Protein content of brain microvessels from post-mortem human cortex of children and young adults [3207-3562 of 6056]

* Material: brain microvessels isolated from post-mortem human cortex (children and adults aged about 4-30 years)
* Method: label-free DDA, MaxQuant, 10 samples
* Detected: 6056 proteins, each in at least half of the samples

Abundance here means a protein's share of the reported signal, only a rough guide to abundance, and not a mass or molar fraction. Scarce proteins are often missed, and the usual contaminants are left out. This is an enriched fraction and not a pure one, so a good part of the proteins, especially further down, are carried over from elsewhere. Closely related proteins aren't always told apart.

Gene	Accession	Amount (ppm)	Known location
CD14	P08571	7.3	cell membrane and secreted
CPPED1	Q9BRF8	7.3	cytoplasm
JAM3	Q9BX67	7.3	cell membrane and cell junction
DTD1	Q8TEA8	7.3	nucleus and cytoplasm
PELO	Q9BRX2	7.2	cytoplasm
VGF	O15240	7.2	secreted and cytoplasmic vesicle
SPIN1	Q9Y657	7.2	nucleus and nucleolus
SURF1	Q15526	7.2	mitochondrion
LYST	Q99698	7.2	cytoplasm
STX6	O43752	7.2	Golgi and recycling endosome membrane
HMGB2	P26583	7.2	nucleus and chromosome
PLEKHG3	A1L390	7.2	cytoplasm and cytoskeleton
RAPGEF3	O95398	7.2	endomembrane system
ARSD	P51689	7.2	lysosome
MYO16	Q9Y6X6	7.2	cytoplasm
ARMCX2	Q7L311	7.2	mitochondrion
BRIX1	Q8TDN6	7.2	nucleus and nucleolus
DIP2A	Q14689	7.2	cell membrane and mitochondrion
PCDHGC5	Q9Y5F6	7.2	cell membrane
UNC13B	O14795	7.2	cytoplasm and membrane
ELAVL3	Q14576	7.2	
APCS	P02743	7.2	secreted
PLXNA4	Q9HCM2	7.2	cell membrane
PRP4K	Q13523	7.1	nucleus and chromosome
MOV10	Q9HCE1	7.1	cytoplasm and p-body
IGHV3-7/IGHV3-21/IGHV3-48/…	P01780	7.1	secreted and cell membrane
TNIK	Q9UKE5	7.1	nucleus and cytoplasm
SRC	P12931	7.1	cell membrane and mitochondrion
ZNF207	O43670	7.1	nucleus and chromosome
FES	P07332	7.1	cytoplasm and cytosol
FNDC3A	Q9Y2H6	7.1	Golgi
RASAL2	Q9UJF2	7.1	
BCAR1	P56945	7.1	cell junction and focal adhesion
AGTPBP1	Q9UPW5	7.1	cytoplasm and cytosol
RASGRF1	Q13972	7	
SHROOM2	Q13796	7	apical cell membrane and cell junction
WIPI2	Q9Y4P8	7	preautophagosomal structure membrane
FMNL2	Q96PY5	7	cytoplasm
DTYMK	P23919	7	
PTRH2	Q9Y3E5	7	mitochondrion
CAPG	P40121	7	nucleus and cytoplasm
NUDC	Q9Y266	7	cytoplasm and cytoskeleton
CDK11B	P21127	7	cytoplasm and nucleus
TMEM87A	Q8NBN3	7	cell membrane and Golgi
F8A1	P23610	7	cytoplasm and nucleus
ADARB1	P78563	7	nucleus and nucleolus
ERGIC3	Q9Y282	7	endoplasmic reticulum and Golgi
MDC1	Q14676	7	nucleus and chromosome
CHST14	Q8NCH0	7	Golgi
ALG1	Q9BT22	7	endoplasmic reticulum
STAU1	O95793	7	cytoplasm and rough endoplasmic reticulum
ELN	P15502	6.9	secreted and extracellular space
DDX3Y	O15523	6.9	cytoplasm and nucleus
BCKDK	O14874	6.9	mitochondrion
EIF2A	Q9BY44	6.9	
SAR1B	Q9Y6B6	6.9	endoplasmic reticulum and Golgi
TARS1	P26639	6.9	cytoplasm
ROGDI	Q9GZN7	6.9	nucleus and presynapse
ELP2	Q6IA86	6.9	cytoplasm and nucleus
COG7	P83436	6.9	Golgi
BAG5	Q9UL15	6.9	
POLDIP2	Q9Y2S7	6.9	mitochondrion and nucleus
AMFR	Q9UKV5	6.9	endoplasmic reticulum
GSTO1	P78417	6.9	cytoplasm and cytosol
ARFGEF1	Q9Y6D6	6.9	cytoplasm and perinuclear region
GCDH	Q92947	6.8	mitochondrion
TLR3	O15455	6.8	endoplasmic reticulum and endosome membrane
SLCO1A2	P46721	6.8	cell membrane and basal cell membrane
RPS6KA5	O75582	6.8	nucleus and cytoplasm
RGS7	P49802	6.8	cytoplasm and cytosol
TIAL1	Q01085	6.8	nucleus and cytoplasm
ACADS	P16219	6.8	mitochondrion
S100A8	P05109	6.8	secreted and cytoplasm
BCAS2	O75934	6.8	nucleus and nucleolus
PLIN3	O60664	6.8	lipid droplet and endosome membrane
BORCS6	Q96GS4	6.7	lysosome
NDUFB1	O75438	6.7	mitochondrion
ZFYVE9	O95405	6.7	cytoplasm and early endosome membrane
TAOK2	Q9UL54	6.7	cytoplasmic vesicle membrane and cytoplasm
GOPC	Q9HD26	6.7	cytoplasm and Golgi
ATCAY	Q86WG3	6.7	cell projection and axon
TM6SF1	Q9BZW5	6.7	lysosome
SMIM1	B2RUZ4	6.7	cell membrane
RPS6KB1	P23443	6.7	synapse and synaptosome
CTR9	Q6PD62	6.7	nucleus
ADGRL2	A0A6I8PUE4	6.7	
PGM2L1	Q6PCE3	6.7	cytoplasm and cytosol
FYTTD1	Q96QD9	6.7	nucleus and nucleoplasm
MOSPD2	Q8NHP6	6.7	endoplasmic reticulum
SRPX2	O60687	6.7	secreted and cytoplasm
DTNB	O60941	6.6	cytoplasm and postsynaptic density
TRAPPC4	Q9Y296	6.6	postsynaptic cell membrane and Golgi
TP53I11	O14683	6.6	membrane
PRUNE2	Q8WUY3	6.6	cytoplasm
PSMB10	P40306	6.6	cytoplasm and nucleus
DENND2B	P78524	6.6	cytoplasm and cell cortex
SGTA	O43765	6.6	cytoplasm and nucleus
AGPAT4	Q9NRZ5	6.6	endoplasmic reticulum
PCLO	Q9Y6V0	6.6	presynaptic active zone
UQCR11	O14957	6.6	mitochondrion
CD93	Q9NPY3	6.6	cell membrane
CBLN4	Q9NTU7	6.6	secreted and synapse
PCDHB3/PCDHB4/PCDHB10	Q9Y5E6	6.6	cell membrane
MRTFB	Q9ULH7	6.6	nucleus
COPG2	Q9UBF2	6.6	cytoplasm and cytosol
ACSF2	Q96CM8	6.6	mitochondrion
SLC12A9	Q9BXP2	6.6	cell membrane and lysosome
CCDC50	Q8IVM0	6.5	cytoplasm
SLC6A17	Q9H1V8	6.5	cytoplasmic vesicle and secretory vesicle
GRIA3	P42263	6.5	cell membrane and postsynaptic cell membrane
RAPGEF4	Q8WZA2	6.5	cytoplasm and membrane
HMCN1	Q96RW7	6.5	secreted and extracellular space
FBXO3	Q9UK99	6.5	nucleus
AKAP8	O43823	6.5	nucleus and nucleolus
TSC22D2	O75157	6.5	
COG4	Q9H9E3	6.5	cytoplasm and cytosol
STK25	O00506	6.5	cytoplasm and Golgi
AHSA1	O95433	6.4	cytoplasm and cytosol
ESRRB	O95718	6.4	nucleus and cytoplasm
GTF3C4	Q9UKN8	6.4	nucleus
VPS13D	Q5THJ4	6.4	
SYT5	O00445	6.4	cytoplasmic vesicle and secretory vesicle
ABCF3	Q9NUQ8	6.4	
PLEKHO2	Q8TD55	6.4	
RAB33B	Q9H082	6.4	Golgi and preautophagosomal structure membrane
BCR	P11274	6.4	postsynaptic density and cell projection
RANBP6	O60518	6.4	cytoplasm and nucleus
RECK	O95980	6.4	cell membrane
IPO11	Q9UI26	6.4	cytoplasm and nucleus
FLI1	Q01543	6.4	nucleus
FBXO21	O94952	6.4	
MICALL1	Q8N3F8	6.4	recycling endosome membrane and late endosome membrane
CAB39	Q9Y376	6.4	cytoplasm
NECAB2	Q7Z6G3	6.4	cytoplasm and cell projection
TCF25	Q9BQ70	6.4	nucleus and cytoplasm
PEX5L	Q8IYB4	6.4	cytoplasm and membrane
DNAJA4	Q8WW22	6.4	membrane
ARFGAP2	Q8N6H7	6.4	cytoplasm and Golgi
ACADSB	P45954	6.4	mitochondrion
OAT	P04181	6.4	mitochondrion
TMUB1	Q9BVT8	6.3	membrane and postsynaptic cell membrane
LMBRD2	Q68DH5	6.3	cell membrane
RP2	O75695	6.3	cell membrane and cell projection
MALT1	Q9UDY8	6.3	cytoplasm and perinuclear region
CD40	P25942	6.3	cell membrane and secreted
ACTBL2	Q562R1	6.3	cytoplasm and cytoskeleton
UPF2	Q9HAU5	6.3	cytoplasm and perinuclear region
PSMB2	P49721	6.3	cytoplasm and nucleus
TCEAL3/TCEAL6/TCEAL5	Q969E4	6.3	nucleus
MTREX	P42285	6.3	nucleus and nucleoplasm
HBS1L	Q9Y450	6.3	cytoplasm
WDR91	A4D1P6	6.3	early endosome membrane and late endosome membrane
PDCD11	Q14690	6.3	nucleus and nucleolus
DEGS1	O15121	6.3	mitochondrion and endoplasmic reticulum
COQ8A	Q8NI60	6.3	mitochondrion
NDUFAF4	Q9P032	6.2	mitochondrion and membrane
SYVN1	Q86TM6	6.2	endoplasmic reticulum
RPL26	P61254	6.2	cytoplasm
DGKB	Q9Y6T7	6.2	postsynaptic cell membrane and cell membrane
PIGU	Q9H490	6.2	endoplasmic reticulum
HDAC11	Q96DB2	6.2	nucleus
GP1BB	P13224	6.2	membrane
DRAP1	Q14919	6.2	nucleus
CDC42EP2	O14613	6.2	endomembrane system and cytoplasm
ATXN10	Q9UBB4	6.2	cytoplasm and perinuclear region
BCL2L1	Q07817	6.2	mitochondrion and cytoplasmic vesicle
TRAFD1	O14545	6.2	
WWTR1	Q9GZV5	6.2	nucleus and cytoplasm
PTDSS1	P48651	6.2	endoplasmic reticulum
NUDCD1	Q96RS6	6.2	cytoplasm and nucleus
QSOX2	Q6ZRP7	6.2	membrane and secreted
NECAP2	Q9NVZ3	6.2	cytoplasmic vesicle and clathrin-coated vesicle membrane
STK11IP	Q8N1F8	6.2	cytoplasm
GSTM2	P28161	6.2	cytoplasm
MACROD1	Q9BQ69	6.2	nucleus
NOP9	Q86U38	6.2	
NR2F1	P10589	6.2	nucleus
CERT1	Q9Y5P4	6.1	cytoplasm and Golgi
CSPG5	O95196	6.1	cell membrane and synaptic cell membrane
FN3K	Q9H479	6.1	
RPRD1A	Q96P16	6.1	nucleus
RAPGEF2	A0A2R8YGD3	6.1	
GATAD2B	Q8WXI9	6.1	nucleus and chromosome
LMAN2L	Q9H0V9	6.1	endoplasmic reticulum and Golgi
MAGI2	E7EWI0	6.1	
SMG1	Q96Q15	6.1	nucleus and cytoplasm
SPNS1	Q9H2V7	6.1	lysosome and mitochondrion
KEL	P23276	6.1	cell membrane
UBE2M	P61081	6.1	
CNNM3	Q8NE01	6.1	cell membrane
IGKV3-20	P01619	6.1	secreted and cell membrane
PALS2	Q9NZW5	6.1	membrane
ARPC1B	O15143	6.1	cytoplasm and cytoskeleton
PDCD10	Q9BUL8	6.1	cytoplasm and Golgi
NFYC	Q13952	6.1	nucleus
ANAPC7	Q9UJX3	6.1	cytoplasm and cytoskeleton
ZNFX1	Q9P2E3	6.1	mitochondrion and cytoplasm
GRWD1	Q9BQ67	6.1	nucleus and nucleolus
RPF1	Q9H9Y2	6.1	nucleus and nucleolus
PPP2R5B	Q15173	6.1	cytoplasm
NUP37	Q8NFH4	6.1	chromosome and centromere
THSD4	Q6ZMP0	6	secreted and extracellular space
EML4	Q9HC35	6	cytoplasm and cytoskeleton
BRAT1	Q6PJG6	6	nucleus and cytoplasm
NUP153	P49790	6	nucleus and nuclear pore complex
HPX	P02790	6	secreted
YARS2	Q9Y2Z4	6	mitochondrion
MARK3	P27448	6	cell membrane and cell projection
TECPR1	Q7Z6L1	6	cytoplasmic vesicle and autophagosome membrane
SQSTM1	Q13501	6	cytoplasmic vesicle and autophagosome
PLXNB1	O43157	6	cell membrane and secreted
NUDT16L1	Q9BRJ7	6	nucleus
AKAP7	Q9P0M2	6	nucleus and cytoplasm
LCLAT1	Q6UWP7	6	endoplasmic reticulum
NOTCH1	P46531	6	cell membrane and late endosome membrane
NDUFC1	O43677	6	mitochondrion
DMXL1	Q9Y485	6	
S100A16	Q96FQ6	6	nucleus and nucleolus
POLR1C	O15160	6	nucleus and nucleolus
STAM	Q92783	6	cytoplasm and early endosome membrane
ATG5	Q9H1Y0	6	cytoplasm and preautophagosomal structure membrane
TTC1	Q99614	5.9	
RAB8B	Q92930	5.9	cell membrane and cytoplasmic vesicle
PTGS1	P23219	5.9	microsome membrane and endoplasmic reticulum
TMEM63A	O94886	5.9	lysosome and early endosome membrane
SNAP29	O95721	5.9	cytoplasm and Golgi
TMEM132A	Q24JP5	5.9	Golgi and endoplasmic reticulum
CBX1	P83916	5.9	nucleus
FGF12	P61328	5.9	nucleus
CAMSAP2	Q08AD1	5.9	cytoplasm and cytoskeleton
ABHD6	Q9BV23	5.9	late endosome membrane and lysosome
AHCY	P23526	5.9	cytoplasm and melanosome
RABL3	Q5HYI8	5.9	
ERC2	O15083	5.9	cytoplasm and synapse
FAM120C	Q9NX05	5.9	
SHOC2	Q9UQ13	5.9	cytoplasm and nucleus
PEAK1	Q9H792	5.9	cytoplasm and cytoskeleton
XPC	Q01831	5.9	nucleus and chromosome
YBX3	P16989	5.9	cytoplasm and nucleus
EARS2	Q5JPH6	5.9	mitochondrion
DAB2	P98082	5.9	cytoplasm and cytoplasmic vesicle
RBM33	Q96EV2	5.9	nucleus and cytoplasm
ENPP4	Q9Y6X5	5.9	cell membrane
TSPAN4	O14817	5.9	cell membrane
NRBP2	Q9NSY0	5.9	cytoplasm
UBQLN4	Q9NRR5	5.9	nucleus and cytoplasm
DHCR7	Q9UBM7	5.9	endoplasmic reticulum
GRIN1	Q05586	5.9	cell membrane and postsynaptic cell membrane
SFXN5	Q8TD22	5.8	mitochondrion
EPN2	O95208	5.8	cytoplasm and cytoplasmic vesicle
ABHD10	Q9NUJ1	5.8	mitochondrion
CBLN2	Q8IUK8	5.8	secreted
ACP2	P11117	5.8	lysosome
CLDND1	Q9NY35	5.8	cell junction and tight junction
TRAPPC10	P48553	5.8	Golgi
CTPS1	P17812	5.8	cytoplasm and cytosol
HCK	P08631	5.8	lysosome and membrane
LOXL3	P58215	5.8	secreted and extracellular space
GTF3C2	Q8WUA4	5.8	nucleus
CCDC124	Q96CT7	5.8	cytoplasm and cytoskeleton
PDE1B	Q01064	5.8	cytoplasm and cytosol
NCOA5	Q9HCD5	5.8	nucleus
C12orf57	Q99622	5.8	cytoplasm
CCDC9	Q9Y3X0	5.8	
TPT1	P13693	5.8	cytoplasm
NOL9	Q5SY16	5.8	nucleus and nucleolus
USHBP1	Q8N6Y0	5.8	
CTTNBP2NL	Q9P2B4	5.8	cell projection and lamellipodium
PRPF38A	Q8NAV1	5.8	nucleus
ENGASE	Q8NFI3	5.8	cytoplasm and cytosol
INTS1	Q8N201	5.8	nucleus
SLC30A7	Q8NEW0	5.8	Golgi and cytoplasmic vesicle
GRB10	Q13322	5.8	cytoplasm
AIDA	Q96BJ3	5.8	
AHCTF1	Q8WYP5	5.8	cytoplasm and nucleus
ARFGAP3	Q9NP61	5.8	cytoplasm and Golgi
ATXN2L	Q8WWM7	5.8	membrane and cytoplasm
HECW2	Q9P2P5	5.7	cytoplasm and cytoskeleton
MIOS	Q9NXC5	5.7	lysosome
USP6NL	Q92738	5.7	Golgi and cytoplasmic vesicle
HAX1	O00165	5.7	mitochondrion and endoplasmic reticulum
GNA12	Q03113	5.7	cell membrane and lateral cell membrane
NACC1	Q96RE7	5.7	nucleus and cytoplasm
DCAF8	Q5TAQ9	5.7	nucleus and cytoplasm
DPT	Q07507	5.7	secreted and extracellular space
TRAPPC12	Q8WVT3	5.7	endoplasmic reticulum and nucleus
GAMT	Q14353	5.7	
CETN2	P41208	5.7	cytoplasm and cytoskeleton
UBE2R2	Q712K3	5.7	
ADH1B	P00325	5.7	cytoplasm
MESD	Q14696	5.7	endoplasmic reticulum
B3GAT3	O94766	5.7	Golgi
LPCAT4	Q643R3	5.7	endoplasmic reticulum
PABPC4	Q13310	5.7	cytoplasm
RABAC1	Q9UI14	5.6	cell membrane and cytoplasm
EFL1	Q7Z2Z2	5.6	
AIFM3	Q96NN9	5.6	mitochondrion
NAXD	Q8IW45	5.6	mitochondrion
VIPAS39	Q9H9C1	5.6	cytoplasm and cytoplasmic vesicle
GSDMD	P57764	5.6	cytoplasm and cytosol
GPR89A/GPR89B	B7ZAQ6	5.6	Golgi
MAT2B	Q9NZL9	5.6	
EP400	Q96L91	5.6	nucleus
RDH13	Q8NBN7	5.6	mitochondrion
SCAF4	O95104	5.6	nucleus
NAA15	Q9BXJ9	5.6	cytoplasm and nucleus
VPS33B	Q9H267	5.6	late endosome membrane and lysosome
POGLUT3	Q7Z4H8	5.6	endoplasmic reticulum
KIT	P10721	5.6	cell membrane and cytoplasm
SLC38A2	Q96QD8	5.6	cell membrane
TYK2	P29597	5.6	
PDE6D	O43924	5.6	cytoplasm and cytosol
COG3	Q96JB2	5.6	Golgi
PPP1R21	Q6ZMI0	5.6	early endosome
KATNAL2	Q8IYT4	5.6	cytoplasm and cytoskeleton
GBA2	Q9HCG7	5.5	endoplasmic reticulum and Golgi
CRACR2B	Q8N4Y2	5.5	
OGFR	Q9NZT2	5.5	cytoplasm and nucleus
TAPBPL	Q9BX59	5.5	cell membrane and endoplasmic reticulum
ADGRE5	P48960	5.5	cell membrane and secreted
IWS1	Q96ST2	5.5	nucleus
OXR1	Q8N573	5.5	mitochondrion
CPM	P14384	5.5	cell membrane
WDR11	Q9BZH6	5.5	cytoplasm and cytoskeleton
BCKDHB	P21953	5.5	mitochondrion
CAMKK2	Q96RR4	5.5	nucleus and cytoplasm
SELENOT	P62341	5.5	endoplasmic reticulum
TGFBRAP1	Q8WUH2	5.5	cytoplasm and early endosome
CALHM2	Q9HA72	5.5	cell membrane
SLC2A4	P14672	5.5	cell membrane and endomembrane system
ENY2	Q9NPA8	5.5	nucleus and nucleoplasm
NPLOC4	Q8TAT6	5.5	cytoplasm and cytosol
HRG	P04196	5.5	secreted
PUM2	Q8TB72	5.5	cytoplasm and cytoplasmic granule
GID8	Q9NWU2	5.5	cytoplasm and nucleus
LTN1	O94822	5.5	cytoplasm and cytosol
HLA-F	P30511	5.5	cell membrane and early endosome membrane
DOCK3	Q8IZD9	5.5	cytoplasm
DGKE	P52429	5.4	membrane and cytoplasm
PRRC2A	P48634	5.4	cytoplasm and nucleus
LIG3	P49916	5.4	mitochondrion and nucleus
PDLIM2	Q96JY6	5.4	cytoplasm and nucleus
HACD2	Q6Y1H2	5.4	endoplasmic reticulum
GGH	Q92820	5.4	secreted and extracellular space
TTBK2	Q6IQ55	5.4	cell projection and cilium
MARCKSL1	P49006	5.4	cytoplasm and cytoskeleton
NUP58	Q9BVL2	5.4	nucleus and nuclear pore complex
TMEM214	Q6NUQ4	5.4	endoplasmic reticulum
VTI1B	Q9UEU0	5.4	early endosome membrane and late endosome membrane
SCN2A	Q99250	5.4	cell membrane
MRPL38	Q96DV4	5.4	mitochondrion
CEP170B	Q9Y4F5	5.4	cytoplasm and cytoskeleton
ARHGAP23	Q9P227	5.4	
MRPL44	Q9H9J2	5.4	mitochondrion
CTTNBP2	Q8WZ74	5.4	cytoplasm and cell cortex
UBR1	Q8IWV7	5.4	cytoplasm and cytosol